# Rattus norvegicus Slc29a1 – Equilibrative nucleoside transporter 1 [O54698]

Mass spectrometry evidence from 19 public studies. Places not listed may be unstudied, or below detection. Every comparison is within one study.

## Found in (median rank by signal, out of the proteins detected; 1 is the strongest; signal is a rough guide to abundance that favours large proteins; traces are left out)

lung; no. 520 of 5100 (3 studies, 320 to 1600)
bone marrow mesenchymal stromal cells; no. 1200 of 7300 (1 study)
glomerulus; no. 1200 of 6200 (1 study)
cultured neuronal cells; no. 1200 of 6300 (1 study)
testis; no. 1400 of 4200 (2 studies, 1100 to 1700)
kidney; no. 2000 of 7300 (3 studies, 1600 to 3500)
submandibular gland; no. 1700 of 4700 (1 study)
kidney tubules; no. 2300 of 5900 (1 study)
liver; no. 2300 of 5300 (2 studies, 2200 to 2400)
spinal cord; no. 3400 of 6000 (2 studies, 3000 to 3700)
atrial cardiomyocytes; no. 2900 of 4400 (1 study)
heart; no. 3400 of 5500 (2 studies, 2600 to 4100)

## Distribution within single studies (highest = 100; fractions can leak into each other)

lung 100, testis 21, liver 5, kidney 4
lung 100, testis 25, kidney 7

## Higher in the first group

spontaneously hypertensive vs normotensive Wistar Kyoto rats at 30 weeks — cerebral arteries of spontaneously hypertensive rats vs cerebral arteries of Wistar Kyoto rats — 1.8× (n=4)
1 day of differentiation vs undifferentiated myoblasts — membrane-enriched fraction of rat L6 myoblast cell line differentiated into myotubes — 1.9× (n=3)
3 days of differentiation vs undifferentiated myoblasts — membrane-enriched fraction of rat L6 myoblast cell line differentiated into myotubes — 2.7× (n=3)
7-day myotubes vs undifferentiated myoblasts — membrane-enriched fraction of rat L6 myoblast cell line differentiated into myotubes — 2.7× (n=3)
VAMP7 knockout vs wild type — secreted proteins in the culture medium of rat PC12 cells — 3.1× (n=3)

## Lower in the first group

bronchopulmonary dysplasia model with vehicle vs sham — lungs of neonatal rats — 1.6× (n=6)

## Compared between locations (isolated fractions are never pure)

kidney vs lung — Rattus norvegicus — 24× lower (n=8, technical repeats)
tubules vs glomeruli, after ex vivo perifusion — Rattus norvegicus — 3× lower (n=3)
lung vs kidney — Rattus norvegicus — 13× higher (n=4)
testis vs kidney — Rattus norvegicus — 3.5× higher (n=4)